## RHTO_02861, GDSL Lipase/Acylhydrolase family protein in Rhodotorula toruloides

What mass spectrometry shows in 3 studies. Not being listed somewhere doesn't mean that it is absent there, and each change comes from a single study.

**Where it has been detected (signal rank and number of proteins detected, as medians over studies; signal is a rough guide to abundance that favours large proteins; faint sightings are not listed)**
cultured cells	no. 1400 of 2800 (3 studies, 1100 to 1400)

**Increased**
Rhodotorula toruloides CBS 14 cells grown in batch bioreactor cultures under nitrogen limitation | xylose vs glucose as sole carbon source | 1.9× (n=3)
Rhodotorula toruloides cells grown on xylose in batch bioreactors | adapted strain with 20 mmol/L H2O2 (171 h) vs parental strain without H2O2 (168 h), both in late stationary phase | 1.8× (n=3)

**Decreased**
Rhodotorula toruloides cells grown on xylose in batch bioreactors | 168 h late stationary phase vs 48 h exponential phase | 1.7× (n=3)